**SHexCer 36:1;O2**

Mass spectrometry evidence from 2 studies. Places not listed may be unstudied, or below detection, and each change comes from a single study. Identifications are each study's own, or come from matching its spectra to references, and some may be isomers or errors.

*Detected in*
brain (Mesocricetus auratus) — 1 study
brain (Mus musculus) — 1 study
ear skin (Mus musculus) — 1 study